Title: Lys-Pro

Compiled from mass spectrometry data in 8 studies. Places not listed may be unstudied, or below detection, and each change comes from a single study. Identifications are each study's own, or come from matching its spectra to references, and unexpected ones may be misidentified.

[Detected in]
jejunum lumen (Homo sapiens); 1 study
feces (Homo sapiens); 1 study
intestinal lumen (Homo sapiens); 1 study
stool (Homo sapiens); 1 study
A549 cells (Homo sapiens); 1 study
A549 cells (Homo sapiens with Rickettsia parkeri); 1 study
cecal contents (Mus musculus); 1 study
cecal contents (Mus musculus with Eggerthella lenta); 1 study
large intestine contents (Mus musculus); 1 study
large intestine contents (Mus musculus with Eggerthella lenta); 1 study
small intestine contents (Mus musculus); 1 study
small intestine contents (Mus musculus with Eggerthella lenta); 1 study
cultured cells (Veillonella parvula); 1 study
feces (microbial community with Homo sapiens); 1 study

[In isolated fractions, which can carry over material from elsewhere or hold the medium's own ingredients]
cultured cells, culture medium (Veillonella parvula); 1 study

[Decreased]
trophozoite-stage Plasmodium falciparum 3D7 parasites in cultured human red blood cells; MMV000073 vs DMSO: quantified only in DMSO control (n=4)
trophozoite-stage Plasmodium falciparum 3D7 parasites in cultured human red blood cells; MMV397264 vs DMSO: quantified only in DMSO control (n=4)
trophozoite-stage Plasmodium falciparum 3D7 parasites in cultured human red blood cells; OSM-S-313 vs DMSO: quantified only in DMSO control (n=4)
magnet-purified trophozoite-stage Plasmodium falciparum 3D7-infected human red blood cells; compound 25 vs DMSO: 2.4-fold (n=4)